PC O-36:0

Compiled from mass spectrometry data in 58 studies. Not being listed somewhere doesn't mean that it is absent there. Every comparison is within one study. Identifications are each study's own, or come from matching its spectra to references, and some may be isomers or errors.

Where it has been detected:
blood plasma (Mus musculus): 5 studies
liver (Mus musculus): 5 studies
blood serum (Homo sapiens): 4 studies
blood plasma (Homo sapiens): 4 studies
cerebral cortex (Mus musculus): 4 studies
brain (Mus musculus): 3 studies
blood serum (Rattus norvegicus): 3 studies
C2C12 cells (Mus musculus): 2 studies
blood serum (Mus musculus): 2 studies
heart (Mus musculus): 2 studies
skeletal muscle (Mus musculus): 2 studies
basal ganglia (Mus musculus): 2 studies
cerebellum (Mus musculus): 2 studies
hippocampus (Mus musculus): 2 studies
hypothalamus (Mus musculus): 2 studies
medulla (Mus musculus): 2 studies
midbrain (Mus musculus): 2 studies
olfactory bulb (Mus musculus): 2 studies
pons (Mus musculus): 2 studies
thalamus (Mus musculus): 2 studies
blood plasma (Rattus norvegicus): 2 studies
blood serum (Bos taurus): 1 study
skeletal muscle (Danio rerio): 1 study
whole body (Haemonchus contortus): 1 study
HEK293 cells (Homo sapiens): 1 study
urine (Homo sapiens): 1 study
melanoma xenograft tumor (Homo sapiens with Mus musculus): 1 study
esophagus (Homo sapiens): 1 study
22Rv1 cells (Homo sapiens): 1 study
induced pluripotent stem cells (Homo sapiens): 1 study
pluripotent stem cells (Homo sapiens): 1 study
definitive endoderm (Homo sapiens): 1 study
anterior foregut endoderm (Homo sapiens): 1 study
lung progenitor cells (Homo sapiens): 1 study
HCT116 cells (Homo sapiens): 1 study
brain organoids (Homo sapiens): 1 study
HepG2 cells (Homo sapiens): 1 study
prostate cell lines (Homo sapiens): 1 study
adipose stem cells (Homo sapiens): 1 study
superior frontal grey matter (Homo sapiens): 1 study
superior frontal white matter (Homo sapiens): 1 study
superior parietal grey matter (Homo sapiens): 1 study
superior parietal white matter (Homo sapiens): 1 study
feces (Homo sapiens): 1 study
MIA PaCa-2 cells (Homo sapiens): 1 study
blood (Homo sapiens): 1 study
HT-1080 cells (Homo sapiens): 1 study
kidney (Mus musculus): 1 study
small intestine (Mus musculus): 1 study
epididymal adipose tissue (Mus musculus): 1 study
entorhinal cortex (Mus musculus): 1 study
primary visual cortex (Mus musculus): 1 study
cortical neurons (Mus musculus): 1 study
retina (Mus musculus): 1 study
spinal cord (Mus musculus): 1 study
lung (Mus musculus): 1 study
heart ventricle (Mus musculus): 1 study
CD8+ T cells (Mus musculus): 1 study
mPDAC1 cells (Mus musculus): 1 study
pancreatic cancer cells (Mus musculus): 1 study
feces (Mus musculus): 1 study
blood serum (Oncorhynchus mykiss): 1 study
hippocampus (Rattus norvegicus): 1 study
kidney (Rattus norvegicus): 1 study
lung (Rattus norvegicus): 1 study
liver (Rattus norvegicus): 1 study
cultured cells (Trypanosoma brucei brucei): 1 study

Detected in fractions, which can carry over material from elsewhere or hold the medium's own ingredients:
endometrial mesenchymal stem cells, culture medium (Homo sapiens): 1 study
skeletal muscle, mitochondria (Homo sapiens): 1 study
skeletal muscle, mitochondria (Mus musculus): 1 study
kidney cortex, mitochondria (Rattus norvegicus): 1 study

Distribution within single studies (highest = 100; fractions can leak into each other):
Mus musculus: hypothalamus 100, medulla 90, pons 77, olfactory bulb 66, down to hippocampus 40

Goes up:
blood plasma of adult male FVB/N mice | swim training (4 weeks) vs non-swimming | 2.1x (n=6)
plasma of mice bearing A375 human melanoma xenografts | long-chain triglyceride ketogenic diet vs control diet | 1.6x (n=11)
plasma of mice bearing WM3000 human melanoma xenografts | long-chain triglyceride ketogenic diet vs control diet | 1.6x (n=12)
plasma of mice bearing WM3000 human melanoma xenografts | LCT-MCT ketogenic diet vs control diet | 1.6x (n=12)
plasma of mice bearing WM3311 human melanoma xenografts | long-chain triglyceride ketogenic diet vs control diet | 1.8x (n=10); this study has 3 more such comparisons
brain of Plp1-iCKO-Myrf mice | Cre-positive (Myrf loss) vs Cre-negative, 12 weeks after tamoxifen | 2x (n=5)
hearts (ventricles) of adult male FVB/N mice | swim training (4 weeks) vs non-swimming | 1.5x (n=6)
KrasG12D; Trp53-null mouse pancreatic ductal adenocarcinoma cells (mPDAC1) cultured in RPMI-1640 | lipid-depleted vs lipid-replete serum, in RPMI | 3.2x (n=3)
KrasG12D; Trp53-null mouse pancreatic ductal adenocarcinoma cells (mPDAC1) cultured in TIFM supplemented with 1.149 mM arginine vs KrasG12D; Trp53-null mouse pancreatic ductal adenocarcinoma cells (mPDAC1) cultured in TIFM | arginine supplementation (1.149 mM) vs none, in TIFM with lipid-replete serum | 2.9x (n=3)

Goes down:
plasma of female mice with experimental autoimmune encephalomyelitis | lauric acid-rich diet vs normal chow, both with vehicle | 3x (n=9)
blood plasma of adult male FVB/NJ mice | streptozotocin-induced diabetes (16 weeks) vs non-diabetic vehicle | 1.7x (n=6)
activated OT-I CD8+ T cells from mice expanded in culture | phosphoethanolamine (1 day) vs control medium | 10x (n=5)
activated OT-I CD8+ T cells from mice expanded in culture | phosphoethanolamine (3 days) vs control medium | 13x (n=5)
activated OT-I CD8+ T cells from mice expanded in culture | phosphoethanolamine (5 days) vs control medium | 14x (n=5)
cerebral cortex of male C57BL/6J mice | aged (112 weeks) vs young (8 weeks) | 2.3x (n=5)
esophageal biopsy tissue from patients | esophageal adenocarcinoma vs healthy normal esophagus | 2x (n=10)
feces of adult C57BL/6 mice | specific-pathogen-free microbiota vs germ-free | 3x (n=6)
human HCT 116 colon carcinoma cells | outer layer of 3D spheroid vs 2D monolayer | 2.5x (n=4)
ventricles of approximately 20-week-old female FVB/N mice | caPI3K transgene (homozygous) vs non-transgenic, females | 1.6x (n=12)